## Danio rerio atp5b ATP synthase subunit beta

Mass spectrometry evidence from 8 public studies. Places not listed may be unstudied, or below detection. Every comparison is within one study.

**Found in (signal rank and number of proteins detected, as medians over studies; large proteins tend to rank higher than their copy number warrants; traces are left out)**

ventricle — no. 4 of 5000 (1 study)
atrium — no. 6 of 5300 (1 study)
endothelial cells — no. 11 of 2000 (1 study)
heart ventricle — no. 6 of 440 (1 study)
larval trunk — no. 39 of 5700 (1 study)
larva — no. 38 of 3700 (2 studies, 25 to 51)
eye — no. 37 of 560 (1 study)

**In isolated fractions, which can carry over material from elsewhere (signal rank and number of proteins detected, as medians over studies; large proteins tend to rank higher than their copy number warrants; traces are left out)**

skeletal muscle, mitochondria — no. 7 of 1100 (1 study)
heart ventricle, half-decellularized extracellular matrix — no. 6 of 370 (1 study)
heart ventricle, decellularized extracellular matrix — no. 6 of 360 (1 study)